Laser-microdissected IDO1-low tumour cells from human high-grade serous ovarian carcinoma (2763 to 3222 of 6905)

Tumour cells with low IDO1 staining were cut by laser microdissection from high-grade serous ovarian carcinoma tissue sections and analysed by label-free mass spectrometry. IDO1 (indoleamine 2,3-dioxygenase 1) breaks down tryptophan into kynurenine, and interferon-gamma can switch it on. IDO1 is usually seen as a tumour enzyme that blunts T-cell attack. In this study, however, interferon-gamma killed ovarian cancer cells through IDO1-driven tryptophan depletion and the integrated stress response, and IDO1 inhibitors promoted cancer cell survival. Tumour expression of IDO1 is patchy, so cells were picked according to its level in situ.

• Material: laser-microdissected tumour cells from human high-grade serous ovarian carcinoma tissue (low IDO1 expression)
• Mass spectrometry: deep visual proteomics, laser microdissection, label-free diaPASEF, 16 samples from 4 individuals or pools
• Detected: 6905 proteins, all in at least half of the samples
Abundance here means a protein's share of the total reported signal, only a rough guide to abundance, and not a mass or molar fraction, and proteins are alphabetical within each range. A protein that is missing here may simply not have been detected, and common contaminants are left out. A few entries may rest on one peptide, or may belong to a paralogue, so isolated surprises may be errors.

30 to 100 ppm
A1BG (Alpha-1B-glycoprotein) [P04217]; AATF (Protein AATF) [Q9NY61]; ABCF2 (ATP-binding cassette sub-family F member 2) [Q9UG63]; ABRAXAS2 (BRISC complex subunit Abraxas 2) [Q15018]; ACACA (Acetyl-CoA carboxylase 1) [Q13085]; ACADSB (Short/branched chain specific acyl-CoA dehydrogenase, mitochondrial) [P45954]; ACO1 (Cytoplasmic aconitate hydratase) [P21399]; ACOT8 (Acyl-coenzyme A thioesterase 8) [O14734]; ACYP1 (Acylphosphatase-1) [P07311]; ACYP2 (Acylphosphatase-2) [P14621]; ADGB (Androglobin) [Q8N7X0]; AGFG1 (Arf-GAP domain and FG repeat-containing protein 1) [P52594]; AHCTF1 (Protein ELYS) [Q8WYP5]; AHNAK2 (Protein AHNAK2) [Q8IVF2]; AKAP13 (A-kinase anchor protein 13) [Q12802]; AKAP8L (A-kinase anchor protein 8-like) [Q9ULX6]; ALAD (Delta-aminolevulinic acid dehydratase) [P13716].
ALG6 (Dolichyl pyrophosphate Man9GlcNAc2 alpha-1,3-glucosyltransferase) [Q9Y672]; AMBP (Protein AMBP) [P02760]; ANK3 (Ankyrin-3) [Q12955]; ANKFY1 (Rabankyrin-5) [Q9P2R3]; ANKZF1 (tRNA endonuclease ANKZF1) [Q9H8Y5]; ANXA9 (Annexin A9) [O76027]; AP1S1 (AP-1 complex subunit sigma-1A) [P61966]; APOH (Beta-2-glycoprotein 1) [P02749]; APPL1 (DCC-interacting protein 13-alpha) [Q9UKG1]; ARFGEF1 (Brefeldin A-inhibited guanine nucleotide-exchange protein 1) [Q9Y6D6]; ARMC1 (Armadillo repeat-containing protein 1) [Q9NVT9]; ASXL3 (Putative Polycomb group protein ASXL3) [Q9C0F0]; ATE1 (Arginyl-tRNA--protein transferase 1) [O95260]; ATG4B (Cysteine protease ATG4B) [Q9Y4P1]; ATL2 (Atlastin-2) [Q8NHH9]; ATP2B1 (Plasma membrane calcium-transporting ATPase 1) [P20020]; ATP6AP1 (V-type proton ATPase subunit S1) [Q15904].
ATP6AP2 (Renin receptor) [O75787]; ATP6V1F (V-type proton ATPase subunit F) [Q16864]; AVL9 (Late secretory pathway protein AVL9 homolog) [Q8NBF6]; BABAM1 (BRISC and BRCA1-A complex member 1) [Q9NWV8]; BABAM2 (BRISC and BRCA1-A complex member 2) [Q9NXR7]; BCKDK (Branched-chain alpha-ketoacid dehydrogenase kinase) [O14874]; BCL2L1 (Bcl-2-like protein 1) [Q07817]; BMS1 (Ribosome biogenesis protein BMS1 homolog) [Q14692]; BPNT2 (Golgi-resident adenosine 3',5'-bisphosphate 3'-phosphatase) [Q9NX62]; BRAT1 (Integrator complex assembly factor BRAT1) [Q6PJG6]; BTF3 (Transcription factor BTF3) [P20290]; BTN3A3 (Butyrophilin subfamily 3 member A3) [O00478]; BUD23 (18S rRNA (guanine-N(7))-methyltransferase) [O43709]; BYSL (Bystin) [Q13895]; C1orf226 (Uncharacterized protein C1orf226) [A1L170]; C2 (Complement C2) [P06681]; C9 (Complement component C9) [P02748].
CABP7 (Calcium-binding protein 7) [Q86V35]; CALD1 (Caldesmon) [Q05682]; CAMSAP3 (Calmodulin-regulated spectrin-associated protein 3) [Q9P1Y5]; CAP2 (Adenylyl cyclase-associated protein 2) [P40123]; CARS2 (Probable cysteine--tRNA ligase, mitochondrial) [Q9HA77]; CASP7 (Caspase-7) [P55210]; CBR4 (3-oxoacyl-[acyl-carrier-protein] reductase) [Q8N4T8]; CBX1 (Chromobox protein homolog 1) [P83916]; CCDC25 (Coiled-coil domain-containing protein 25) [Q86WR0]; CCDC50 (Coiled-coil domain-containing protein 50) [Q8IVM0]; CCNY (Cyclin-Y) [Q8ND76]; CDC42BPB (Serine/threonine-protein kinase MRCK beta) [Q9Y5S2]; CDKN2A (Cyclin-dependent kinase inhibitor 2A) [P42771]; CEBPZ (CCAAT/enhancer-binding protein zeta) [Q03701]; CFH (Complement factor H) [P08603]; CGGBP1 (CGG triplet repeat-binding protein 1) [Q9UFW8]; CHAMP1 (Chromosome alignment-maintaining phosphoprotein 1) [Q96JM3].
CHDH (Choline dehydrogenase, mitochondrial) [Q8NE62]; CHI3L1 (Chitinase-3-like protein 1) [P36222]; CHMP2A (Charged multivesicular body protein 2a) [O43633]; CHMP2B (Charged multivesicular body protein 2b) [Q9UQN3]; CHTF18 (Chromosome transmission fidelity protein 18 homolog) [Q8WVB6]; CIAO1 (Probable cytosolic iron-sulfur protein assembly protein CIAO1) [O76071]; CLP1 (Polyribonucleotide 5'-hydroxyl-kinase Clp1) [Q92989]; CMTM6 (CKLF-like MARVEL transmembrane domain-containing protein 6) [Q9NX76]; CNOT10 (CCR4-NOT transcription complex subunit 10) [Q9H9A5]; CNOT9 (CCR4-NOT transcription complex subunit 9) [Q92600]; CNPY3 (Protein canopy homolog 3) [Q9BT09]; COL6A2 (Collagen alpha-2(VI) chain) [P12110]; COPS7B (COP9 signalosome complex subunit 7b) [Q9H9Q2]; COPS8 (COP9 signalosome complex subunit 8) [Q99627]; CORO7 (Coronin-7) [P57737]; COX15 (Heme A synthase COX15) [Q7KZN9]; COX7C (Cytochrome c oxidase subunit 7C, mitochondrial) [P15954].
CPSF2 (Cleavage and polyadenylation specificity factor subunit 2) [Q9P2I0]; CREBBP (CREB-binding protein) [Q92793]; CRELD1 (Protein disulfide isomerase CRELD1) [Q96HD1]; CTSL (Procathepsin L) [P07711]; CUL2 (Cullin-2) [Q13617]; CUL4A (Cullin-4A) [Q13619]; CUL7 (Cullin-7) [Q14999]; CYTH3 (Cytohesin-3) [O43739]; DCUN1D1 (DCN1-like protein 1) [Q96GG9]; DDR1 (Epithelial discoidin domain-containing receptor 1) [Q08345]; DDX10 (Probable ATP-dependent RNA helicase DDX10) [Q13206]; DDX60 (Probable ATP-dependent RNA helicase DDX60) [Q8IY21]; DEF6 (Differentially expressed in FDCP 6 homolog) [Q9H4E7]; DENND2D (DENN domain-containing protein 2D) [Q9H6A0]; DEPTOR (DEP domain-containing mTOR-interacting protein) [Q8TB45]; DHFR (Dihydrofolate reductase) [P00374]; DHRS3 (Short-chain dehydrogenase/reductase 3) [O75911].
DHRS7 (Dehydrogenase/reductase SDR family member 7) [Q9Y394]; DIDO1 (Death-inducer obliterator 1) [Q9BTC0]; DIS3 (Exosome complex exonuclease RRP44) [Q9Y2L1]; DLG3 (Disks large homolog 3) [Q92796]; DNAJC13 (DnaJ homolog subfamily C member 13) [O75165]; DNAJC2 (DnaJ homolog subfamily C member 2) [Q99543]; DNAJC3 (DnaJ homolog subfamily C member 3) [Q13217]; DNAJC7 (DnaJ homolog subfamily C member 7) [Q99615]; DPYSL4 (Dihydropyrimidinase-related protein 4) [O14531]; DRG2 (Developmentally-regulated GTP-binding protein 2) [P55039]; DTD1 (D-aminoacyl-tRNA deacylase 1) [Q8TEA8]; EEA1 (Early endosome antigen 1) [Q15075]; EEF1A2 (Elongation factor 1-alpha 2) [Q05639]; EEF2K (Eukaryotic elongation factor 2 kinase) [O00418]; EIF3M (Eukaryotic translation initiation factor 3 subunit M) [Q7L2H7]; EIPR1 (EARP and GARP complex-interacting protein 1) [Q53HC9]; ELMOD2 (ELMO domain-containing protein 2) [Q8IZ81].
ELP1 (Elongator complex protein 1) [O95163]; ELP3 (Elongator complex protein 3) [Q9H9T3]; ENSA (Alpha-endosulfine) [O43768]; EPHB2 (Ephrin type-B receptor 2) [P29323]; EPHX2 (Bifunctional epoxide hydrolase 2) [P34913]; EPHX4 (Epoxide hydrolase 4) [Q8IUS5]; EPM2AIP1 (EPM2A-interacting protein 1) [Q7L775]; ERBB2 (Receptor tyrosine-protein kinase erbB-2) [P04626]; ERGIC2 (Endoplasmic reticulum-Golgi intermediate compartment protein 2) [Q96RQ1]; ESF1 (ESF1 homolog) [Q9H501]; EXOC2 (Exocyst complex component 2) [Q96KP1]; EXOC4 (Exocyst complex component 4) [Q96A65]; EXOC8 (Exocyst complex component 8) [Q8IYI6]; EXOSC2 (Exosome complex component RRP4) [Q13868]; EXOSC6 (Exosome complex component MTR3) [Q5RKV6]; FAHD2A (Oxaloacetate tautomerase FAHD2A, mitochondrial) [Q96GK7]; FAM136A (Protein FAM136A) [Q96C01].
FAM210A (Protein FAM210A) [Q96ND0]; FAM83H (Protein FAM83H) [Q6ZRV2]; FAM98A (Protein FAM98A) [Q8NCA5]; FARS2 (Phenylalanine--tRNA ligase, mitochondrial) [O95363]; FBXL18 (F-box/LRR-repeat protein 18) [Q96ME1]; FBXL8 (F-box/LRR-repeat protein 8) [Q96CD0]; FCER1G (High affinity immunoglobulin epsilon receptor subunit gamma) [P30273]; FCGR1A (High affinity immunoglobulin gamma Fc receptor I) [P12314]; FCSK (L-fucose kinase) [Q8N0W3]; FDX1 (Adrenodoxin, mitochondrial) [P10109]; FECH (Ferrochelatase, mitochondrial) [P22830]; FKBP11 (Peptidyl-prolyl cis-trans isomerase FKBP11) [Q9NYL4]; FRK (Tyrosine-protein kinase FRK) [P42685]; FTO (Alpha-ketoglutarate-dependent dioxygenase FTO) [Q9C0B1]; FUCA2 (Plasma alpha-L-fucosidase) [Q9BTY2]; G3BP2 (Ras GTPase-activating protein-binding protein 2) [Q9UN86]; GABARAPL2 (Gamma-aminobutyric acid receptor-associated protein-like 2) [P60520].
GABPA (GA-binding protein alpha chain) [Q06546]; GALK2 (N-acetylgalactosamine kinase) [Q01415]; GALNT1 (Polypeptide N-acetylgalactosaminyltransferase 1) [Q10472]; GATAD2B (Transcriptional repressor p66-beta) [Q8WXI9]; GBP2 (Guanylate-binding protein 2) [P32456]; GCLM (Glutamate--cysteine ligase regulatory subunit) [P48507]; GEMIN5 (Gem-associated protein 5) [Q8TEQ6]; GIPC1 (PDZ domain-containing protein GIPC1) [O14908]; GLS (Glutaminase kidney isoform, mitochondrial) [O94925]; GNA13 (Guanine nucleotide-binding protein subunit alpha-13) [Q14344]; GNL2 (Nucleolar GTP-binding protein 2) [Q13823]; GOLGA3 (Golgin subfamily A member 3) [Q08378]; GOLGA4 (Golgin subfamily A member 4) [Q13439]; GOLGB1 (Golgin subfamily B member 1) [Q14789]; GOLM2 (Protein GOLM2) [Q6P4E1]; GOLT1B (Vesicle transport protein GOT1B) [Q9Y3E0]; GPKOW (G-patch domain and KOW motifs-containing protein) [Q92917].
GPX7 (Glutathione peroxidase 7) [Q96SL4]; GTF2F1 (General transcription factor IIF subunit 1) [P35269]; GTF2F2 (General transcription factor IIF subunit 2) [P13984]; GTF3C3 (General transcription factor 3C polypeptide 3) [Q9Y5Q9]; GYS1 (Glycogen [starch] synthase, muscle) [P13807]; H2AC4/H2AC25/H2AC6 (Histone H2A type 1-B/E) [P04908]; HBS1L (HBS1-like protein) [Q9Y450]; HECTD1 (E3 ubiquitin-protein ligase HECTD1) [Q9ULT8]; HIP1 (Huntingtin-interacting protein 1) [O00291]; HLA-F (HLA class I histocompatibility antigen, alpha chain F) [P30511]; HLTF (Helicase-like transcription factor) [Q14527]; HNMT (Histamine N-methyltransferase) [P50135]; HRG (Histidine-rich glycoprotein) [P04196]; HS2ST1 (Heparan sulfate 2-O-sulfotransferase 1) [Q7LGA3]; HYCC2 (Hyccin 2) [Q8IXS8]; IAH1 (Isoamyl acetate-hydrolyzing esterase 1 homolog) [Q2TAA2]; IFI44 (Interferon-induced protein 44) [Q8TCB0].
IFIT5 (Interferon-induced protein with tetratricopeptide repeats 5) [Q13325]; IFT25 (Intraflagellar transport protein 25 homolog) [Q9Y547]; IGF2R (Cation-independent mannose-6-phosphate receptor) [P11717]; IGKV2D-29/IGKV2-29 (Immunoglobulin kappa variable 2D-29) [A0A075B6S2]; INO80 (Chromatin-remodeling ATPase INO80) [Q9ULG1]; INTS1 (Integrator complex subunit 1) [Q8N201]; INTS13 (Integrator complex subunit 13) [Q9NVM9]; INTS6 (Integrator complex subunit 6) [Q9UL03]; IREB2 (Iron-responsive element-binding protein 2) [P48200]; ISLR (Immunoglobulin superfamily containing leucine-rich repeat protein) [O14498]; ITIH4 (Inter-alpha-trypsin inhibitor heavy chain H4) [Q14624]; ITPK1 (Inositol-tetrakisphosphate 1-kinase) [Q13572]; KIF1A (Kinesin-like protein KIF1A) [Q12756]; KIFC1 (Kinesin-like protein KIFC1) [Q9BW19]; KLC4 (Kinesin light chain 4) [Q9NSK0]; KLK6 (Kallikrein-6) [Q92876]; KPNA3 (Importin subunit alpha-4) [O00505].
KYAT3 (Kynurenine--oxoglutarate transaminase 3) [Q6YP21]; L1RE1 (LINE-1 retrotransposable element ORF1 protein) [Q9UN81]; LAMA3 (Laminin subunit alpha-3) [Q16787]; LAMC2 (Laminin subunit gamma-2) [Q13753]; LANCL2 (LanC-like protein 2) [Q9NS86]; LIG1 (DNA ligase 1) [P18858]; LIG3 (DNA ligase 3) [P49916]; LIMS1 (LIM and senescent cell antigen-like-containing domain protein 1) [P48059]; LIPA (Lysosomal acid lipase/cholesteryl ester hydrolase) [P38571]; LMCD1 (LIM and cysteine-rich domains protein 1) [Q9NZU5]; LRP2 (Low-density lipoprotein receptor-related protein 2) [P98164]; LRRC40 (Leucine-rich repeat-containing protein 40) [Q9H9A6]; LRRC57 (Leucine-rich repeat-containing protein 57) [Q8N9N7]; LRRFIP1 (Leucine-rich repeat flightless-interacting protein 1) [Q32MZ4]; LRRFIP2 (Leucine-rich repeat flightless-interacting protein 2) [Q9Y608]; LSG1 (Large subunit GTPase 1 homolog) [Q9H089]; LSM14A (Protein LSM14 homolog A) [Q8ND56].
MACROD1 (ADP-ribose glycohydrolase MACROD1) [Q9BQ69]; MAGED1 (Melanoma-associated antigen D1) [Q9Y5V3]; MAPK14 (Mitogen-activated protein kinase 14) [Q16539]; MBOAT1 (Membrane-bound glycerophospholipid O-acyltransferase 1) [Q6ZNC8]; ME1 (NADP-dependent malic enzyme) [P48163]; MECOM (Histone-lysine N-methyltransferase MECOM) [Q03112]; MED23 (Mediator of RNA polymerase II transcription subunit 23) [Q9ULK4]; MEIS1 (Homeobox protein Meis1) [O00470]; METTL13 (eEF1A lysine and N-terminal methyltransferase) [Q8N6R0]; METTL3 (N(6)-adenosine-methyltransferase catalytic subunit METTL3) [Q86U44]; MFN1 (Mitofusin-1) [Q8IWA4]; MGAT1 (Alpha-1,3-mannosyl-glycoprotein 2-beta-N-acetylglucosaminyltransferase) [P26572]; MGMT (Methylated-DNA--protein-cysteine methyltransferase) [P16455]; MIA2 (Melanoma inhibitory activity protein 2) [Q96PC5]; MIA3 (Transport and Golgi organization protein 1 homolog) [Q5JRA6]; MIEN1 (Migration and invasion enhancer 1) [Q9BRT3]; MIPEP (Mitochondrial intermediate peptidase) [Q99797].
MLH1 (DNA mismatch repair protein Mlh1) [P40692]; MMUT (Methylmalonyl-CoA mutase, mitochondrial) [P22033]; MORF4L2 (Mortality factor 4-like protein 2) [Q15014]; MPHOSPH10 (U3 small nucleolar ribonucleoprotein protein MPP10) [O00566]; MPP7 (MAGUK p55 subfamily member 7) [Q5T2T1]; MRPL11 (Large ribosomal subunit protein uL11m) [Q9Y3B7]; MRPL13 (Large ribosomal subunit protein uL13m) [Q9BYD1]; MRPL20 (Large ribosomal subunit protein bL20m) [Q9BYC9]; MRPL21 (Large ribosomal subunit protein bL21m) [Q7Z2W9]; MRPL23 (Large ribosomal subunit protein uL23m) [Q16540]; MRPL27 (Large ribosomal subunit protein bL27m) [Q9P0M9]; MRPL4 (Large ribosomal subunit protein uL4m) [Q9BYD3]; MRPL41 (Large ribosomal subunit protein mL41) [Q8IXM3]; MRPL9 (Large ribosomal subunit protein bL9m) [Q9BYD2]; MRPS16 (Small ribosomal subunit protein bS16m) [Q9Y3D3]; MRPS26 (Small ribosomal subunit protein mS26) [Q9BYN8]; MRPS27 (Small ribosomal subunit protein mS27) [Q92552].
MTA1 (Metastasis-associated protein MTA1) [Q13330]; MTHFS (5-formyltetrahydrofolate cyclo-ligase) [P49914]; MUC1 [A0A087WWM1]; MVD (Diphosphomevalonate decarboxylase) [P53602]; MYCBP (c-Myc-binding protein) [Q99417]; MYD88 (Myeloid differentiation primary response protein MyD88) [Q99836]; MYO3B (Myosin-IIIb) [Q8WXR4]; NADSYN1 (Glutamine-dependent NAD(+) synthetase) [Q6IA69]; NCALD (Neurocalcin-delta) [P61601]; NCK1 (SH2/SH3 adapter protein NCK1) [P16333]; NDRG3 (Protein NDRG3) [Q9UGV2]; NDUFA11 (NADH dehydrogenase [ubiquinone] 1 alpha subcomplex subunit 11) [Q86Y39]; NDUFA6 (NADH dehydrogenase [ubiquinone] 1 alpha subcomplex subunit 6) [P56556]; NDUFAF2 (NADH dehydrogenase [ubiquinone] 1 alpha subcomplex assembly factor 2) [Q8N183]; NDUFB1 (NADH dehydrogenase [ubiquinone] 1 beta subcomplex subunit 1) [O75438]; NDUFB3 (NADH dehydrogenase [ubiquinone] 1 beta subcomplex subunit 3) [O43676]; NECAP2 (Adaptin ear-binding coat-associated protein 2) [Q9NVZ3].
NEK7 (Serine/threonine-protein kinase Nek7) [Q8TDX7]; NEK9 (Serine/threonine-protein kinase Nek9) [Q8TD19]; NELFB (Negative elongation factor B) [Q8WX92]; NFS1 (Cysteine desulfurase) [Q9Y697]; NHERF2 (Na(+)/H(+) exchange regulatory cofactor NHE-RF2) [Q15599]; NIP7 (60S ribosome subunit biogenesis protein NIP7 homolog) [Q9Y221]; NMI (N-myc-interactor) [Q13287]; NMNAT1 (Nicotinamide/nicotinic acid mononucleotide adenylyltransferase 1) [Q9HAN9]; NOC4L (Nucleolar complex protein 4 homolog) [Q9BVI4]; NOL10 (Nucleolar protein 10) [Q9BSC4]; NOP10 (H/ACA ribonucleoprotein complex subunit 3) [Q9NPE3]; NRDC (Nardilysin) [O43847]; NT5C (5'(3')-deoxyribonucleotidase, cytosolic type) [Q8TCD5]; NUB1 (NEDD8 ultimate buster 1) [Q9Y5A7]; NUCB2 (Nucleobindin-2) [P80303]; NUDT16 (U8 snoRNA-decapping enzyme) [Q96DE0]; NUP35 (Nucleoporin NUP35) [Q8NFH5].
NUP37 (Nucleoporin Nup37) [Q8NFH4]; NUP50 (Nuclear pore complex protein Nup50) [Q9UKX7]; ORC2 (Origin recognition complex subunit 2) [Q13416]; PAAF1 (Proteasomal ATPase-associated factor 1) [Q9BRP4]; PAF1 (RNA polymerase II-associated factor 1 homolog) [Q8N7H5]; PAPSS2 (Bifunctional 3'-phosphoadenosine 5'-phosphosulfate synthase 2) [O95340]; PARN (Poly(A)-specific ribonuclease PARN) [O95453]; PARVA (Alpha-parvin) [Q9NVD7]; PAX8 (Paired box protein Pax-8) [Q06710]; PBX2 (Pre-B-cell leukemia transcription factor 2) [P40425]; PCIF1 (mRNA (2'-O-methyladenosine-N(6)-)-methyltransferase) [Q9H4Z3]; PDF (Peptide deformylase, mitochondrial) [Q9HBH1]; PDK1 ([Pyruvate dehydrogenase (acetyl-transferring)] kinase isozyme 1, mitochondrial) [Q15118]; PDLIM5 (PDZ and LIM domain protein 5) [Q96HC4]; PDXP (Chronophin) [Q96GD0]; PHF14 (PHD finger protein 14) [O94880]; PHKA2 (Phosphorylase b kinase regulatory subunit alpha, liver isoform) [P46019].
PIGR (Polymeric immunoglobulin receptor) [P01833]; PIH1D1 (PIH1 domain-containing protein 1) [Q9NWS0]; PIM1 (Serine/threonine-protein kinase pim-1) [P11309]; PIR (Pirin) [O00625]; PLBD2 (Putative phospholipase B-like 2) [Q8NHP8]; PLCB3 (1-phosphatidylinositol 4,5-bisphosphate phosphodiesterase beta-3) [Q01970]; PLXDC2 (Plexin domain-containing protein 2) [Q6UX71]; POGZ (Pogo transposable element with ZNF domain) [Q7Z3K3]; POLDIP2 (Polymerase delta-interacting protein 2) [Q9Y2S7]; POLR1D (DNA-directed RNA polymerases I and III subunit RPAC2) [P0DPB6]; POLR2C (DNA-directed RNA polymerase II subunit RPB3) [P19387]; POLR2L (DNA-directed RNA polymerases I, II, and III subunit RPABC5) [P62875]; PPM1B (Protein phosphatase 1B) [O75688]; PPP1R21 (Protein phosphatase 1 regulatory subunit 21) [Q6ZMI0]; PPP6R3 (Serine/threonine-protein phosphatase 6 regulatory subunit 3) [Q5H9R7]; PRC1 (Protein regulator of cytokinesis 1) [O43663]; PRPF39 (Pre-mRNA-processing factor 39) [Q86UA1].
PRRC2A (Protein PRRC2A) [P48634]; PSME3IP1 (PSME3-interacting protein) [Q9GZU8]; PTP4A1 (Protein tyrosine phosphatase type IVA 1) [Q93096]; PTPN1 (Tyrosine-protein phosphatase non-receptor type 1) [P18031]; PXMP4 (Peroxisomal membrane protein 4) [Q9Y6I8]; QKI (KH domain-containing RNA-binding protein QKI) [Q96PU8]; RAB11FIP4 (Rab11 family-interacting protein 4) [Q86YS3]; RAB13 (Ras-related protein Rab-13) [P51153]; RAB22A (Ras-related protein Rab-22A) [Q9UL26]; RAB25 (Ras-related protein Rab-25) [P57735]; RAB27A (Ras-related protein Rab-27A) [P51159]; RAB32 (Ras-related protein Rab-32) [Q13637]; RABGGTA (Geranylgeranyl transferase type-2 subunit alpha) [Q92696]; RABIF (Guanine nucleotide exchange factor MSS4) [P47224]; RACGAP1 (Rac GTPase-activating protein 1) [Q9H0H5]; RALBP1 (RalA-binding protein 1) [Q15311]; RANBP3 (Ran-binding protein 3) [Q9H6Z4].
RAP1GDS1 (Rap1 GTPase-GDP dissociation stimulator 1) [P52306]; RBFOX2 (RNA binding protein fox-1 homolog 2) [O43251]; RBM12B (RNA-binding protein 12B) [Q8IXT5]; RBM19 (Probable RNA-binding protein 19) [Q9Y4C8]; RBM22 (Pre-mRNA-splicing factor RBM22) [Q9NW64]; RBM38 (RNA-binding protein 38) [Q9H0Z9]; RBM47 (RNA-binding protein 47) [A0AV96]; RCL1 (RNA 3'-terminal phosphate cyclase-like protein) [Q9Y2P8]; RCOR3 (REST corepressor 3) [Q9P2K3]; RIOX1 (Ribosomal oxygenase 1) [Q9H6W3]; RMDN1 (Regulator of microtubule dynamics protein 1) [Q96DB5]; RNASET2 (Ribonuclease T2) [O00584]; RPL7L1 (Ribosomal protein uL30-like) [Q6DKI1]; RPP25L (Ribonuclease P protein subunit p25-like protein) [Q8N5L8]; RPRD2 (Regulation of nuclear pre-mRNA domain-containing protein 2) [Q5VT52]; RRP1B (Ribosomal RNA processing protein 1 homolog B) [Q14684]; RSF1 (Remodeling and spacing factor 1) [Q96T23].
S100A16 (Protein S100-A16) [Q96FQ6]; SCAF4 (SR-related and CTD-associated factor 4) [O95104]; SCRN2 (Secernin-2) [Q96FV2]; SDHD (Succinate dehydrogenase [ubiquinone] cytochrome b small subunit, mitochondrial) [O14521]; SDR39U1 (Epimerase family protein SDR39U1) [Q9NRG7]; SEL1L (Protein sel-1 homolog 1) [Q9UBV2]; SENP3 (Sentrin-specific protease 3) [Q9H4L4]; SEPTIN10 (Septin-10) [Q9P0V9]; SH3GLB1 (Endophilin-B1) [Q9Y371]; SHC1 (SHC-transforming protein 1) [P29353]; SIL1 (Nucleotide exchange factor SIL1) [Q9H173]; SKIC3 (Superkiller complex protein 3) [Q6PGP7]; SLC12A7 (Solute carrier family 12 member 7) [Q9Y666]; SLC30A1 (Proton-coupled zinc antiporter SLC30A1) [Q9Y6M5]; SLC30A7 (Zinc transporter 7) [Q8NEW0]; SLC4A1AP (Kanadaptin) [Q9BWU0]; SMAP1 (Stromal membrane-associated protein 1) [Q8IYB5].
SMC2 (Structural maintenance of chromosomes protein 2) [O95347]; SMG9 (Nonsense-mediated mRNA decay factor SMG9) [Q9H0W8]; SMNDC1 (Survival of motor neuron-related-splicing factor 30) [O75940]; SNAP23 (Synaptosomal-associated protein 23) [O00161]; SNAP29 (Synaptosomal-associated protein 29) [O95721]; SNX27 (Sorting nexin-27) [Q96L92]; SNX4 (Sorting nexin-4) [O95219]; SORT1 (Sortilin) [Q99523]; SPTLC2 (Serine palmitoyltransferase 2) [O15270]; SRC (Proto-oncogene tyrosine-protein kinase Src) [P12931]; SS18 (Protein SSXT) [Q15532]; SSBP3 (Single-stranded DNA-binding protein 3) [Q9BWW4]; SSU72 (RNA polymerase II subunit A C-terminal domain phosphatase SSU72) [Q9NP77]; STARD3NL (STARD3 N-terminal-like protein) [O95772]; STOM (Stomatin) [P27105]; SUGP2 (SURP and G-patch domain-containing protein 2) [Q8IX01]; SUN2 (SUN domain-containing protein 2) [Q9UH99].
SURF6 (Surfeit locus protein 6) [O75683]; SWAP70 (Switch-associated protein 70) [Q9UH65]; SYVN1 (E3 ubiquitin-protein ligase synoviolin) [Q86TM6]; TAB1 (TGF-beta-activated kinase 1 and MAP3K7-binding protein 1) [Q15750]; TACC1 (Transforming acidic coiled-coil-containing protein 1) [O75410]; TBC1D10A (TBC1 domain family member 10A) [Q9BXI6]; TBC1D5 (TBC1 domain family member 5) [Q92609]; TBRG4 (FAST kinase domain-containing protein 4) [Q969Z0]; TFB2M (Dimethyladenosine transferase 2, mitochondrial) [Q9H5Q4]; THNSL1 (Threonine synthase-like 1) [Q8IYQ7]; THOC1 (THO complex subunit 1) [Q96FV9]; THOC5 (THO complex subunit 5) [Q13769]; TIMM50 (Mitochondrial import inner membrane translocase subunit TIM50) [Q3ZCQ8]; TLE3 (Transducin-like enhancer protein 3) [Q04726]; TLN2 (Talin-2) [Q9Y4G6]; TM9SF1 (Transmembrane 9 superfamily member 1) [O15321]; TMED2 (Transmembrane emp24 domain-containing protein 2) [Q15363].
TMEM123 (Porimin) [Q8N131]; TMEM179B (Transmembrane protein 179B) [Q7Z7N9]; TMEM19 (Transmembrane protein 19) [Q96HH6]; TMEM201 (Transmembrane protein 201) [Q5SNT2]; TMEM245 (Transmembrane protein 245) [Q9H330]; TMEM30B (Cell cycle control protein 50B) [Q3MIR4]; TMEM41B (Transmembrane protein 41B) [Q5BJD5]; TMEM87B (Transmembrane protein 87B) [Q96K49]; TMLHE (Trimethyllysine dioxygenase, mitochondrial) [Q9NVH6]; TNRC18 (Trinucleotide repeat-containing gene 18 protein) [O15417]; TOLLIP (Toll-interacting protein) [Q9H0E2]; TOM1 (Target of Myb1 membrane trafficking protein) [O60784]; TOMM5 (Mitochondrial import receptor subunit TOM5 homolog) [Q8N4H5]; TP53 (Cellular tumor antigen p53) [P04637]; TPMT (Thiopurine S-methyltransferase) [P51580]; TPRKB (EKC/KEOPS complex subunit TPRKB) [Q9Y3C4]; TRAPPC1 (Trafficking protein particle complex subunit 1) [Q9Y5R8].
TRIM29 (Tripartite motif-containing protein 29) [Q14134]; TRIP10 (Cdc42-interacting protein 4) [Q15642]; TRIP12 (E3 ubiquitin-protein ligase TRIP12) [Q14669]; TRIP13 (Pachytene checkpoint protein 2 homolog) [Q15645]; TRMT5 (tRNA (guanine(37)-N(1))-methyltransferase) [Q32P41]; TRPC5 (Short transient receptor potential channel 5) [Q9UL62]; TRRAP (Transformation/transcription domain-associated protein) [Q9Y4A5]; TSC22D4 (TSC22 domain family protein 4) [Q9Y3Q8]; TUBG1 (Tubulin gamma-1 chain) [P23258]; TUBGCP3 (Gamma-tubulin complex component 3) [Q96CW5]; UBE3C (Ubiquitin-protein ligase E3C) [Q15386]; UBXN6 (UBX domain-containing protein 6) [Q9BZV1]; URB1 (Nucleolar pre-ribosomal-associated protein 1) [O60287]; USP28 (Ubiquitin carboxyl-terminal hydrolase 28) [Q96RU2]; UTP14A (U3 small nucleolar RNA-associated protein 14 homolog A) [Q9BVJ6]; UTP15 (U3 small nucleolar RNA-associated protein 15 homolog) [Q8TED0]; UTRN (Utrophin) [P46939].
VASN (Vasorin) [Q6EMK4]; VBP1 (Prefoldin subunit 3) [P61758]; VKORC1L1 (Vitamin K epoxide reductase complex subunit 1-like protein 1) [Q8N0U8]; VPS26B (Vacuolar protein sorting-associated protein 26B) [Q4G0F5]; VPS26C (Vacuolar protein sorting-associated protein 26C) [O14972]; VPS4A (Vacuolar protein sorting-associated protein 4A) [Q9UN37]; VPS51 (Vacuolar protein sorting-associated protein 51 homolog) [Q9UID3]; VPS52 (Vacuolar protein sorting-associated protein 52 homolog) [Q8N1B4]; WASHC5 (WASH complex subunit 5) [Q12768]; WDFY1 (WD repeat and FYVE domain-containing protein 1) [Q8IWB7]; WDR11 (WD repeat-containing protein 11) [Q9BZH6]; WDR3 (WD repeat-containing protein 3) [Q9UNX4]; XPO5 (Exportin-5) [Q9HAV4]; YEATS2 (YEATS domain-containing protein 2) [Q9ULM3]; YIPF4 (Protein YIPF4) [Q9BSR8]; ZC3H11A (Zinc finger CCCH domain-containing protein 11A) [O75152]; ZNF148 (Zinc finger protein 148) [Q9UQR1].
ZNF185 (Zinc finger protein 185) [O15231].